U2 small nuclear RNA auxiliary factor 1 (U2af1) in Rattus norvegicus

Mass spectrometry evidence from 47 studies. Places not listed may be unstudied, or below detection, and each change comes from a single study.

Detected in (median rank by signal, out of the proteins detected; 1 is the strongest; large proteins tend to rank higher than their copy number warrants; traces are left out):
INS-1E cells | no. 530 of 10000 (1 study)
R28 cells | no. 380 of 4200 (1 study)
atrial cardiomyocytes | no. 730 of 4400 (1 study)
bone marrow mesenchymal stromal cells | no. 1000 of 7300 (1 study)
INS-1 cells | no. 880 of 5000 (1 study)
cortical neurons | no. 720 of 3300 (2 studies, 520 to 920)
lung | no. 1200 of 7600 (2 studies, 780 to 1600)
testis | no. 900 of 4400 (2 studies, 700 to 1100)
ovary | no. 660 of 2300 (1 study)
NR8383 cells | no. 1100 of 6000 (1 study)
thymus | no. 920 of 3800 (1 study)
glomerulus | no. 1300 of 6200 (1 study)
PC12 cells | no. 1100 of 3700 (2 studies, 770 to 1400)
cardiomyocytes | no. 1300 of 4700 (2 studies, 710 to 1800)
cerebellum molecular layer | no. 1300 of 5100 (1 study)
submandibular gland | no. 1300 of 4700 (1 study)
kidney | no. 1800 of 7300 (3 studies, 1200 to 3400)
skeletal muscle | no. 1300 of 3400 (1 study)
cerebellar white matter | no. 1600 of 4900 (1 study)
prostate | no. 1500 of 3900 (1 study)
kidney tubules | no. 1900 of 5900 (1 study)
cerebral cortex | no. 1700 of 3900 (1 study)
RCS cells | no. 1700 of 3400 (1 study)
heart primordium | no. 2600 of 7200 (1 study)
left ventricle | no. 2300 of 5400 (1 study)
right atrium | no. 2400 of 5700 (1 study)
nucleus accumbens | no. 2500 of 5900 (2 studies, 1800 to 3100)
brain | no. 2400 of 5400 (2 studies, 1600 to 3100)
right ventricle | no. 2400 of 5300 (1 study)
left atrium | no. 2500 of 5600 (1 study)
liver | no. 2100 of 4100 (3 studies, 2000 to 3600)
frontal cortex | no. 2400 of 4800 (1 study)
primitive heart tube | no. 3000 of 7100 (1 study)
hippocampus | no. 3100 of 6800 (4 studies, 2400 to 3800)
spinal cord | no. 3400 of 6900 (2 studies, 3000 to 3800)
medial prefrontal cortex | no. 2800 of 4500 (1 study)
trigeminal ganglion | no. 3100 of 4800 (1 study)
heart | no. 3300 of 5500 (4 studies, 2600 to 3700)
neurointermediate lobe of pituitary | no. 4200 of 7000 (1 study)

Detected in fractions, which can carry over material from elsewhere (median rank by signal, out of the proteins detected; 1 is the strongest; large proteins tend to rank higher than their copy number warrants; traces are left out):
INS-1E cells, nucleus | no. 140 of 9300 (1 study)
forebrain, nucleus | no. 48 of 850 (1 study)
INS-1E cells, membranes | no. 370 of 9300 (1 study)
liver, microsomes | no. 1600 of 5400 (1 study)

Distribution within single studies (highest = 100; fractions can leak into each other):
testis 100, lung 84, kidney 58, skeletal muscle 41
fractions of INS-1E cells: nucleus 100, membranes 20, whole 13, cytoplasm 1

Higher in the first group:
membrane-enriched fraction of rat L6 myoblast cell line differentiated into myotubes; 7-day myotubes vs undifferentiated myoblasts: 1.3x (n=3)

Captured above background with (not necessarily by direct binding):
anti-HA pull-downs from rat INS-1E cells; Tent5a wild-type pull-down vs uninduced control pull-down: quantified only in Tent5a WT (n=4)

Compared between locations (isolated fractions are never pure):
Rattus norvegicus INS-1E cells; cytoplasm vs total lysate: 22x lower (n=3)
Rattus norvegicus INS-1E cells; nucleus vs total lysate: 6.6x higher (n=3)
Rattus norvegicus; testis vs kidney: 1.7x higher (n=4)
Rattus norvegicus; testis vs liver: 2x higher (n=3)